# Proteins co-purifying with FLAG-tagged KCNQ2 from mouse cerebral cortex (NP40 lysate)

KCNQ2 is a voltage-gated potassium channel subunit that, with related KCNQ subunits, carries the neuronal M-current, which dampens repetitive firing; its variants cause epilepsy and neurodevelopmental disorders. The usual view is that in the brain KCNQ2 pairs with KCNQ3 but not with KCNQ5. This study found that KCNQ2 also associates with KCNQ5, even in the absence of KCNQ3. Cerebral cortex from adult knock-in mice carrying a FLAG tag on endogenous KCNQ2 was solubilised in NP40 detergent and immunoprecipitated with anti-FLAG beads. The same pull-down from wild-type mice without the tag served as the background control.

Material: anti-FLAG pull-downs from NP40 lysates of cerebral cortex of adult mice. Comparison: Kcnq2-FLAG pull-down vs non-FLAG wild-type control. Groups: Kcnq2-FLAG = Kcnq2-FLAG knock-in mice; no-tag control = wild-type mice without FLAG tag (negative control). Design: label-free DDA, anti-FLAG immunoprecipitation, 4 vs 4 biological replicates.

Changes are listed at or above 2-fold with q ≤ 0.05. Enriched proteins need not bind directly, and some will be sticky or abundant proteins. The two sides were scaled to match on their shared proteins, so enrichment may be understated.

Of 601 proteins tested, 3 were enriched.

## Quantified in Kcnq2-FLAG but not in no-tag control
Kcnq2	4/4 replicates
Kcnq3	4/4 replicates
Kcnq5	4/4 replicates

KCNQ2 itself and two other members of its channel family, KCNQ3 and KCNQ5, are detected only in the tagged pull-downs and not in the untagged controls. This fits co-assembly of KCNQ2 with both KCNQ3 and KCNQ5 in cortical channels. This is an affinity purification, so it shows what associates with the bait in detergent rather than the tissue's overall composition.